== MYOZ1 (Myozenin-1) in Homo sapiens ==

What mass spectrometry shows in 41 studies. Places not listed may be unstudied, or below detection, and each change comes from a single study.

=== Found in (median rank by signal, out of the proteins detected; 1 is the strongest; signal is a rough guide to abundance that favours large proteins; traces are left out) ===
* soleus muscle [rank 44 of 4700 (2 studies, 27 to 60)]
* skeletal muscle fibers [rank 31 of 2200 (7 studies, 24 to 96)]
* skeletal muscle interstitial fluid [rank 18 of 380 (1 study)]
* type 2 skeletal muscle fibers [rank 52 of 1900 (1 study)]
* skeletal muscle [rank 60 of 2100 (17 studies, middle half 54 to 78)]
* type 1 skeletal muscle fibers [rank 58 of 1900 (1 study)]
* muscle-tendon tissue [rank 130 of 3000 (1 study)]
* NP/inner annulus fibrosus [rank 590 of 990 (1 study)]
* nucleus pulposus [rank 550 of 830 (1 study)]
* right atrial appendage [rank 1200 of 3900 (1 study)]
* outer annulus fibrosus [rank 970 of 1500 (1 study)]
* left atrial appendage [rank 1200 of 2200 (1 study)]
* tonsil [rank 1300 of 2200 (1 study)]
* oral squamous cell carcinoma tissue [rank 1100 of 1700 (1 study)]
* anus [rank 1400 of 2600 (1 study)]
* femoral artery [rank 1800 of 3600 (1 study)]
* oral squamous cell carcinoma [rank 2300 of 4600 (1 study)]
* cardiac organoids [rank 2800 of 5000 (2 studies, 1300 to 4300)]
* Huh7 xenograft tumor (Homo sapiens with Mus musculus) [rank 2800 of 4400 (1 study)]
* right atrium [rank 3400 of 5300 (1 study)]
* thoracic aorta [rank 4700 of 6800 (1 study)]
* head and neck squamous cell carcinoma tumor [rank 6000 of 9200 (1 study)]

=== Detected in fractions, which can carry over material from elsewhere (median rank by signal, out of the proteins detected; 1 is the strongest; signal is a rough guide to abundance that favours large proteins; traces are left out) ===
* skeletal muscle, mitochondria-enriched fraction [rank 82 of 1100 (1 study)]

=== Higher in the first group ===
* INCB054329 vs vehicle in DSP-corrected organoids — human pluripotent stem cell-derived cardiac organoids (DM-matured) with corrected DSP gene — 2.2× (n=4)
* IGF1 supplementation vs none, day 8 of differentiation — primary human myotubes differentiated in culture from skeletal muscle myoblasts in serum-free medium — 6.1× (n=4)
* IGF1 supplementation vs none, day 9 of differentiation — primary human myotubes differentiated in culture from skeletal muscle myoblasts in serum-free medium — 11× (n=4)
* IGF1 supplementation vs none, day 10 of differentiation — primary human myotubes differentiated in culture from skeletal muscle myoblasts in serum-free medium — 4.6× (n=4)
* day 10 vs day 1 of differentiation, with IGF1 — primary human myotubes differentiated in culture from skeletal muscle myoblasts in serum-free medium — 12× (n=4)